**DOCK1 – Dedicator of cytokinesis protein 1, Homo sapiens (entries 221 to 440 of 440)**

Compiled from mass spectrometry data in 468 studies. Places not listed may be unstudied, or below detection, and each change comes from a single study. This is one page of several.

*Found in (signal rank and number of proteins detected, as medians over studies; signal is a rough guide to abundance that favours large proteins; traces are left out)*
- Calu-3 cells (Homo sapiens with Severe acute respiratory syndrome coronavirus 2) | no. 3700 of 7400 (2 studies, 3100 to 4400)
- dermal fibroblasts | no. 3300 of 5900 (5 studies, 1700 to 3800)
- liver metastasis | no. 3600 of 7000 (1 study)
- HLE-B3 cells | no. 2900 of 4600 (1 study)
- EA.hy926 cells | no. 3900 of 7900 (2 studies, 3800 to 3900)
- CA1 region of hippocampus | no. 3200 of 5300 (1 study)
- BJ-5ta cells | no. 3500 of 6400 (1 study)
- pancreas | no. 3500 of 6300 (2 studies, 2700 to 4300)
- HEK293T cells | no. 3700 of 7200 (17 studies, middle half 3000 to 4700)
- HepG2 cells | no. 3900 of 8000 (10 studies, middle half 3600 to 4800)
- ovarian tumor | no. 3800 of 7300 (3 studies, 3400 to 4000)
- A375 cells | no. 3500 of 6200 (8 studies, middle half 2900 to 3600)
- temporal cortex | no. 3200 of 5300 (1 study)
- SK-N-BE(2) cells | no. 3400 of 6000 (1 study)
- CD34+ hematopoietic stem/progenitor cells | no. 3700 of 7000 (1 study)
- colon mucosa | no. 3100 of 4900 (1 study)
- Huh7 cells | no. 4100 of 8600 (4 studies, 3600 to 5600)
- SNU-423 cells | no. 3600 of 6600 (1 study)
- metastatic pancreatic ductal adenocarcinoma tumor | no. 3700 of 7000 (1 study)
- coronary artery endothelial cells | no. 3100 of 4800 (1 study)
- induced pluripotent stem cells | no. 4000 of 7800 (11 studies, middle half 3700 to 4300)
- iPSC-derived retinal pigment epithelium | no. 3900 of 7600 (1 study)
- A549 cells | no. 3800 of 7300 (15 studies, middle half 3100 to 4100)
- DKFZ-BT40 cells | no. 3400 of 5600 (1 study)
- substantia nigra | no. 3300 of 5200 (1 study)
- temporal artery | no. 2900 of 4200 (1 study)
- HAP1 cells | no. 3900 of 7400 (6 studies, 1500 to 5300)
- HEK293 cells | no. 3900 of 7200 (20 studies, middle half 2900 to 4400)
- stem cell-derived cerebral organoids | no. 3400 of 5600 (1 study)
- LNCaP cells | no. 3700 of 6400 (4 studies, 3500 to 4400)
- SW1990 cells | no. 3800 of 7000 (1 study)
- head and neck squamous cell carcinoma tumor | no. 4400 of 9200 (1 study)
- Mast97 cells | no. 4300 of 8700 (1 study)
- HT-29 cells | no. 4200 of 8300 (4 studies, 2900 to 4300)
- MelJuSo cells | no. 3300 of 5000 (2 studies, 2100 to 4400)
- cholangiocytes | no. 4000 of 7500 (1 study)
- H441 cells | no. 4100 of 7700 (2 studies, 4000 to 4200)
- H1299 cells | no. 4000 of 7500 (2 studies, 3700 to 4400)
- medulloblastoma | no. 4100 of 7700 (2 studies, 3400 to 4800)
- bronchial epithelial cells (Homo sapiens with Severe acute respiratory syndrome coronavirus 2) | no. 3400 of 5400 (1 study)
- SCaBER cells | no. 3400 of 5400 (1 study)
- Hs 578T cells | no. 3500 of 5500 (1 study)
- adrenal gland | no. 3900 of 6900 (2 studies, 3800 to 4100)
- DKFZ-BT66 cells | no. 3600 of 5700 (1 study)
- IGROV1 cells | no. 3400 of 5200 (1 study)
- hepatic stellate cells | no. 3800 of 6400 (1 study)
- CaOV3 cells | no. 3400 of 5000 (1 study)
- SKOV3-IP1 cells | no. 3800 of 6300 (1 study)
- bronchial epithelial cells | no. 3600 of 5500 (1 study)
- transplanted colon organoids | no. 3900 of 6700 (1 study)
- bronchial epithelial cells (Homo sapiens with Severe acute respiratory syndrome-related coronavirus) | no. 3500 of 5400 (1 study)
- intestinal organoid monolayers (Homo sapiens with microbial community) | no. 3800 of 6300 (1 study)
- SK-MEL-147 cells | no. 4300 of 8000 (1 study)
- granulosa cells | no. 3700 of 5700 (1 study)
- RKO cells | no. 4200 of 7300 (3 studies, 3900 to 4500)
- NCI-H292 cells | no. 3800 of 6000 (1 study)
- LGG275 astrocytoma cells | no. 3600 of 5300 (1 study)
- DU145 cells | no. 3900 of 6200 (2 studies, 3600 to 4200)
- enteroids | no. 3900 of 6300 (1 study)
- mobilized peripheral blood CD34+ cells | no. 4500 of 8300 (1 study)
- craniopharyngioma | no. 3600 of 5300 (1 study)
- BT-474 cells | no. 4300 of 7700 (2 studies, 3800 to 4800)
- HEK293T cells (Homo sapiens with Severe acute respiratory syndrome coronavirus 2) | no. 3600 of 5200 (1 study)
- colon goblet cells | no. 4100 of 6800 (1 study)
- melanoma | no. 4300 of 7400 (2 studies, 3500 to 5000)
- telencephalic organoids | no. 3800 of 5900 (1 study)
- Flp-In T-REx 293 cells | no. 4500 of 8300 (1 study)
- PC-3 cells | no. 4400 of 7500 (4 studies, 3100 to 4700)
- MEG-01 cells | no. 4300 of 7300 (2 studies, 4000 to 4700)
- fibroblasts (Homo sapiens with Human betaherpesvirus 5) | no. 4200 of 6900 (1 study)
- LS174T cells | no. 4000 of 6000 (1 study)
- BLM cells | no. 4500 of 7700 (1 study)
- HMC3 cells | no. 4700 of 8200 (1 study)
- pericytes | no. 4200 of 6500 (1 study)
- VL-17A cells | no. 4100 of 6100 (1 study)
- T47D cells | no. 4100 of 6200 (2 studies, 3800 to 4400)
- MAST109 cells | no. 4900 of 8700 (1 study)
- KYSE-270 cells | no. 4800 of 8300 (1 study)
- U-87 MG cells | no. 4700 of 7900 (2 studies, 4400 to 5000)
- MCF7 cells | no. 4400 of 6900 (9 studies, middle half 3500 to 5300)
- germinal vesicle oocytes | no. 4100 of 6000 (1 study)
- medulloblastoma tumor | no. 4800 of 8300 (1 study)
- colorectal cancer organoids | no. 4200 of 6200 (1 study)
- Hep3B2.1-7 cells | no. 4300 of 6600 (1 study)
- cultured adipocytes | no. 4200 of 6000 (1 study)
- A431 cells | no. 4800 of 7900 (1 study)
- SW620 cells | no. 4500 of 6800 (1 study)
- COR-L24 cells | no. 5000 of 8500 (1 study)
- Calu-3 cells | no. 4700 of 7400 (1 study)
- iPSC-derived dopaminergic neurons | no. 5200 of 8800 (1 study)
- QBI-293 cells | no. 4600 of 7000 (1 study)
- OECM-1 cells | no. 4600 of 6700 (1 study)
- 293T cells | no. 4900 of 7600 (1 study)
- NCI-H1975 cells | no. 5000 of 7900 (1 study)
- Merkel cell carcinoma xenograft tumor (Homo sapiens with Mus musculus) | no. 5800 of 11000 (1 study)
- SW480 cells | no. 4700 of 6900 (3 studies, 4500 to 5600)
- 293T cells (Homo sapiens with Severe acute respiratory syndrome coronavirus 2) | no. 5000 of 7600 (1 study)
- skin organoid epidermis | no. 4900 of 7100 (1 study)
- OV81.2 cells | no. 5000 of 7200 (1 study)
- SK-MEL-2 cells | no. 5400 of 8000 (1 study)
- Flp-In 293 cells | no. 5300 of 7700 (1 study)
- SW1463 cells | no. 5800 of 8600 (1 study)
- trophectoderm-like cells | no. 6000 of 8600 (1 study)

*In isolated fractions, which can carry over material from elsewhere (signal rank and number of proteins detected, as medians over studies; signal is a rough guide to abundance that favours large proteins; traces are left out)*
- fibroblasts, organelles (Homo sapiens with Murine respirovirus) | no. 380 of 6700 (1 study)
- fibroblasts, organelles | no. 410 of 6700 (1 study)
- glioblastoma cells, mitochondria-associated membranes | no. 440 of 7500 (1 study)
- metastatic melanoma tissue, extracellular vesicles | no. 980 of 6000 (1 study)
- brain white matter, myelin | no. 890 of 4600 (1 study)
- spinal cord, synaptoneurosomes | no. 1100 of 5500 (1 study)
- fibroblasts, nucleus | no. 1300 of 6600 (1 study)
- fibroblasts, nucleus (Homo sapiens with Murine respirovirus) | no. 1400 of 6600 (1 study)
- fibroblasts, cytosol | no. 1500 of 6100 (1 study)
- fibroblasts, cytosol (Homo sapiens with Murine respirovirus) | no. 1500 of 5900 (1 study)

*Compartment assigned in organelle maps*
- cytosol, including cytoskeleton | HCC827 cells, MCF7 cells
- plasma membrane | HEK293 cells
- ribosome | SGBS adipocytes

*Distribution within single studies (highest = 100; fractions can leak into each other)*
- soft tissue cancer cell lines 100, autonomic ganglia cancer cell lines 98, kidney cancer cell lines 77, pleura cancer cell lines 74, down to haematopoietic and lymphoid cancer cell lines 19
- HCC1569 cells 100, SK-BR-3 cells 92, HCC70 cells 80, HCC1937 cells 70, down to MCF7 cells 42
- CAL-51 cells 100, MDA-MB-157 cells 88, SUM149PT cells 80, HCC1143 cells 72, down to T47D cells 33
- liver sinusoidal endothelial cells 100, hepatic stellate cells 41, hepatocytes 13, Kupffer cells 6
- foreskin fibroblasts 100, embryoid bodies 58, induced pluripotent stem cells 39
- 697 cells 100, RPMI-8402 cells 72, SEM cells 56, HPB-ALL cells 55, down to COG-LL-402h cells 6
- RPE1 cells 100, HCT116 cells 86, HEK293T cells 75, U2OS cells 51
- LPS141 cells 100, SK-MEL-147 cells 82, BLM cells 70, A431 cells 63, down to NCI-H2030 cells 37
- AsPC-1 cells 100, HPAC cells 92, PANC-1 cells 80, MIA PaCa-2 cells 42, down to Panc 10.05 cells 21

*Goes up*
- human A673 Ewing sarcoma cells; 3D culture vs 2D adherent culture, control shGFP cells: 1.5x (n=3)
- human Calu-3 cells; SARS-CoV-2 infection (24 h) vs mock: 1.4x (n=3)
- human neocortex-derived neuroepithelial stem cell cultures; 60 days of differentiation vs undifferentiated stem cells: 1.9x (n=3)
- human neocortex-derived neuroepithelial stem cell cultures; 90 days of differentiation vs undifferentiated stem cells: 1.7x (n=3)
- human neocortex-derived neuroepithelial stem cell cultures; 120 days of differentiation vs undifferentiated stem cells: 2.2x (n=2)
- embryoid bodies differentiated from human hi12 iPSCs vs human hi12 induced pluripotent stem cells; embryoid bodies vs iPSCs: 1.5x (n=3)
- embryoid bodies differentiated from human H9 embryonic stem cells vs human H9 embryonic stem cells; embryoid body differentiation vs undifferentiated stem cells: 1.4x (n=3)
- embryoid bodies differentiated from human HS980 embryonic stem cells vs human HS980 embryonic stem cells; embryoid body differentiation vs undifferentiated stem cells: 1.4x (n=3)
- human HCC827 lung adenocarcinoma cells; gefitinib-resistant HCC827/GR vs parental HCC827: 1.8x (n=3)
- extracellular vesicles from human HEK-293T cells; TSPAN2 overexpression vs CD63 overexpression: 2.3x (n=3)
- H9 human embryonic stem cells differentiating into induced neurons by NGN2 induction; day 2 vs day 0 of neuronal differentiation: 1.4x (n=2)
- H9 human embryonic stem cells differentiating into induced neurons by NGN2 induction; day 4 vs day 0 of neuronal differentiation: 1.5x (n=2)
- H9 human embryonic stem cells differentiating into induced neurons by NGN2 induction; day 6 vs day 0 of neuronal differentiation: 1.7x (n=2)
- H9 human embryonic stem cells differentiating into induced neurons by NGN2 induction; day 8 vs day 0 of neuronal differentiation: 1.4x (n=2)
- human KOLF2.1J iPSCs differentiated into neurons in culture; day 3 of neuronal differentiation vs undifferentiated iPSCs: 1.8x (n=5)
- human K029A melanoma cells; chronic BRAF-inhibitor resistant vs parental, both DMSO-treated: 1.4x (n=3)
- human MDA-MB-231 breast cancer cells; palbociclib (7 days) vs DMSO, in serum-containing medium: 1.4x (n=2)
- human MDA-MB-231 breast cancer cells; palbociclib (7 days) vs DMSO, serum-free medium for the last 24 h: 1.3x (n=3)
- human ReNcell neural stem cells differentiated into neurons; day 3 vs day 0 of neuronal induction, 2D culture: 1.6x (n=2)
- human ReNcell neural stem cells differentiated into neurons; day 8 vs day 0 of neuronal induction, 2D culture: 1.8x (n=2)
- human ReNcell neural stem cells differentiated into neurons; day 18 vs day 0 of neuronal induction, 2D culture: 1.8x (n=2)
- human pluripotent stem cells differentiating into cerebral organoids; 8 days vs 0 min of differentiation: 1.3x (n=4)

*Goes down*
- human 22Rv1 prostate cancer cells vs human RWPE-1 benign prostate epithelial cells; 22Rv1 prostate cancer cells vs benign RWPE-1 cells, both in MEM: 1.8x (n=3)
- human A1847 ovarian cancer cells; thalidomide-degrader-resistant vs parental: 4.5x (n=4)
- human A549 lung adenocarcinoma cells pre-treated with interferon alpha; RTCB knockout vs non-targeting control, both pre-treated with interferon alpha: 1.6x (n=4)
- adrenal gland tissue from children; adrenocortical tumour vs normal adrenal tissue: 2x (n=32)
- 10-week cortical organoids differentiated from human induced pluripotent stem cells vs human induced pluripotent stem cells (UCLiOO017-A-1 line); cortical organoids (IDMA medium) vs undifferentiated iPSCs: 3.6x (n=3)
- adipocytes differentiated in culture from stromal vascular fraction cells of human subcutaneous adipose tissue; rosiglitazone vs solvent control: 1.8x (n=7)
- human HCT116 colorectal cancer cells; BRG1 knockout after 8 months vs early time point: 1.4x (n=2)
- human HEK293 wild-type cells; hypoxia (1% O2, 1 week) vs normoxia (21% O2): 2x (n=3)
- human HEK293T cells; MG132 vs DMSO in complete medium: 2.1x (n=4)
- human HEK293T cells; MG132 vs DMSO in cysteine-free medium: 1.8x (n=4)
- human HFF-1 foreskin fibroblasts; HCMV infection (72 h) vs mock, in wild-type cells: 1.7x (n=4)
- human HT-1080 cells; NCGC-6782 (1 µM, 24 h) vs DMSO: 1.7x (n=4)
- human iPSC-derived cells carrying doxycycline-inducible NGN2, cultured feeder-free; day 7 of neuronal induction vs undifferentiated iPSCs: 3x (n=3)
- human iPSC-derived cells carrying doxycycline-inducible NGN2, cultured feeder-free; day 14 of neuronal induction vs undifferentiated iPSCs: 1.7x (n=3)
- human induced pluripotent stem cells 201B7 vs human dermal fibroblasts HDF1388 in culture; iPSC 201B7 vs parental dermal fibroblasts: 1.6x (n=3)
- human iPSC-derived cardiomyocytes; day 60 vs day 5 of maturation, wild type: 5.2x (n=3)
- human KOLF2.1J iPSCs differentiated into neurons in culture; day 14 of neuronal differentiation vs undifferentiated iPSCs: 2.3x (n=5)
- human KOLF2.1J iPSCs differentiated into neurons in culture; day 21 of neuronal differentiation vs undifferentiated iPSCs: 2.5x (n=5)
- human NGN3-inducible iPSC-derived neurons (NGN3m line) differentiated in culture; day 1 vs day 0 of doxycycline-induced NGN3 differentiation: 1.7x (n=3)
- human Ff-I01 iPSCs differentiated into hepatocyte-like cells in 2D culture; day 7 of differentiation vs day 0 iPSCs: 1.9x (n=3)
- human Ff-I01 iPSCs differentiated into hepatocyte-like cells in 2D culture; day 9 of differentiation vs day 0 iPSCs: 1.6x (n=3)
- human Ff-I01 iPSCs differentiated into hepatocyte-like cells in 2D culture; day 17 of differentiation vs day 0 iPSCs: 1.9x (n=2)
- human Ff-I01 iPSCs differentiated into hepatocyte-like cells in 2D culture; day 21 of differentiation vs day 0 iPSCs: 1.6x (n=3)
- human LNCaP prostate cancer cells vs human RWPE-1 benign prostate epithelial cells; LNCaP prostate cancer cells vs benign RWPE-1 cells, both in MEM: 2.2x (n=3)
- human MCF7 breast cancer cells; long-term estrogen-deprived (LTED) vs parental, both serum-starved and unstimulated: quantified only in parental 0 min (n=3)
- human MDA-MB-231 triple-negative breast cancer cells; radioresistant vs parental (radiosensitive): 1.6x (n=3)
- human PC3 prostate cancer cells vs human RWPE-1 benign prostate epithelial cells; PC3 prostate cancer cells vs benign RWPE-1 cells, both in MEM: 1.6x (n=3)
- human PC-3 prostate cancer cells; β-boswellic acid (50 µM, 48 h) vs untreated: 1.6x (n=3)
- human RPE1 cells arrested in G1 with palbociclib; enlarged cells vs contact-inhibited cells, both in palbociclib for 6 days: 1.5x (n=3)
- human SH-SY5Y neuroblastoma cells; differentiated vs undifferentiated, wild type: 1.7x (n=3)
- human U-2 OS osteosarcoma cells; CPSF6 knockdown vs non-silencing control, both at 37 °C: 1.7x (n=4)
- human VL-17A cells (HepG2 derivative overexpressing alcohol dehydrogenase and CYP2E1); 100 mM ethanol for 48 h vs untreated: 1.6x (n=5)

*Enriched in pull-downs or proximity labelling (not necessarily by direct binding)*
- biotinylated DNA pull-downs from nuclear extracts of human glioblastoma stem cells; IQGAP3 promoter region 1 DNA pull-down vs control pull-down: 5.2x (n=2)
- biotinylated DNA pull-downs from nuclear extracts of human glioblastoma stem cells; IQGAP3 promoter region 2 DNA pull-down vs control pull-down: 7.4x (n=2)
- GFP-Trap pull-downs from lentivirally transduced human HUVECs; mEGFP-SEC22B pull-down vs mEGFP alone pull-down: quantified only in SEC22B-GFP (n=3)

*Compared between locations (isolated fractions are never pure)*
- washed milk fat globules from human breast milk; milk fat globule membrane fraction vs intact milk fat globules: 4.1x higher (n=12)
- Homo sapiens; fibroblasts vs iPSCs: 2.6x higher (n=3)
- Homo sapiens; foreskin fibroblasts vs HS980 embryonic stem cells: 1.6x higher (n=3)
- Homo sapiens foreskin fibroblasts; nuclear vs cytoplasmic fraction, mock-infected: 2.3x lower (n=3)
- Homo sapiens; liver sinusoidal endothelial cells vs hepatocytes: 7.4x higher (n=3)
- Homo sapiens; stroma vs tumor epithelium: 2.4x higher (n=15)
- Homo sapiens; skull vs vertebra: 1.8x higher (n=15)

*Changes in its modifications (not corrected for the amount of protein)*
- K1222 acetylation (Q14185): human HAP1 cells; HDAC3 knockout with catalytically inactive HDAC3 vs wild type: 1.5x higher (n=3)
- S1635 phosphorylation (Q14185): human DLD-1 cells; 10% serum (10 min) vs untreated: 43x higher (n=4)
- S1664 phosphorylation (Q14185): human HaCaT cells; 10% serum (10 min) vs untreated: 4.4x lower (n=4)
- S1679 phosphorylation (Q14185): human pluripotent stem cells differentiating into cerebral organoids; 1 day vs 0 min of differentiation: 1.6x higher (n=4)
- S1679 phosphorylation (Q14185): human pluripotent stem cells differentiating into cerebral organoids; 8 days vs 0 min of differentiation: 2x higher (n=4)
- S1681 phosphorylation (Q14185): human retinal pigment epithelial cells; USP7 inhibitor (2 h) vs untreated: 1.5x higher (n=3)
- S1681 phosphorylation (Q14185): human retinal pigment epithelial cells; USP7 inhibitor (4 h) vs untreated: 1.5x higher (n=2)
- S1681 phosphorylation (Q14185): human retinal pigment epithelial cells; okadaic acid vs untreated: 1.5x lower (n=3)
- S1681 phosphorylation (Q14185): differentiated human SGBS adipocytes at day 12; 2 µM rosiglitazone vs solvent control: 2.1x lower (n=4)
- S1704 phosphorylation (Q14185): differentiated human SGBS adipocytes at day 12; 2 µM rosiglitazone vs solvent control: 2.6x lower (n=4)
- S1704 phosphorylation (Q14185): differentiated human SGBS adipocytes at day 12 vs human SGBS preadipocytes; differentiated adipocytes (solvent) vs preadipocytes: quantified only in solvent (n=4)
- S1743 phosphorylation (Q14185): human cardiac myocytes (HCM) in culture; 10% serum (10 min) vs untreated: 3.3x higher (n=4)
- S1743 phosphorylation (Q14185): human DLD-1 cells; 10% serum (10 min) vs untreated: 1.9x higher (n=4)
- S1743 phosphorylation (Q14185): human HepG2 cells; 10% serum (10 min) vs untreated: 1.9x higher (n=4)
- S1743 phosphorylation (Q14185): human foreskin fibroblast HFF-1 cells; monkeypox virus infection (12 h) vs mock: 1.5x lower (n=5)
- S1743 phosphorylation (Q14185): human foreskin fibroblast HFF-1 cells; monkeypox virus infection (24 h) vs mock: 1.8x lower (n=5)
- S1743 phosphorylation (Q14185): human MIA PaCa-2 cells; 10% serum (10 min) vs untreated: 1.5x higher (n=4)
- S1743 phosphorylation (Q14185): human ML-1 cells; 10% serum (10 min) vs untreated: 1.7x higher (n=4)
- S1756 phosphorylation (Q14185): human cardiac myocytes (HCM) in culture; 10% serum (10 min) vs untreated: 790x lower (n=4)
- S1756 phosphorylation (Q14185): differentiated human SGBS adipocytes at day 12; 2 µM rosiglitazone vs solvent control: quantified only in rosiglitazone (n=4)
- S1823 phosphorylation (Q14185): human cardiac myocytes (HCM) in culture; 10% serum (10 min) vs untreated: 2.7x higher (n=4)
- T1637 phosphorylation (Q14185): human HaCaT cells; 10% serum (10 min) vs untreated: 2.2x higher (n=4)
- T1637 phosphorylation (Q14185): human MIA PaCa-2 cells; 10% serum (10 min) vs untreated: 1.9x higher (n=4)
- T1767 phosphorylation (Q14185): human cardiac myocytes (HCM) in culture; 10% serum (10 min) vs untreated: 3.2x higher (n=4)
- T1767 phosphorylation (Q14185): human ML-1 cells; 10% serum (10 min) vs untreated: 3.1x higher (n=4)
- T1772 phosphorylation (Q14185): human cardiac myocytes (HCM) in culture; 10% serum (10 min) vs untreated: 3.7x higher (n=4)
- T1772 phosphorylation (Q14185): human HaCaT cells; 10% serum (10 min) vs untreated: 32x higher (n=4)
- T1772 phosphorylation (Q14185): human HepG2 cells; 10% serum (10 min) vs untreated: 19x higher (n=4)
- T1772 phosphorylation (Q14185): human ML-1 cells; 10% serum (10 min) vs untreated: 25x higher (n=4)
- T1825 phosphorylation (Q14185): human cardiac myocytes (HCM) in culture; 10% serum (10 min) vs untreated: 4.8x higher (n=4)
- Y1811 phosphorylation (Q14185): human SW620 colorectal carcinoma cells; regorafenib, selumetinib, vemurafenib and GDC-0994 combination vs vehicle: 2.2x lower (n=2)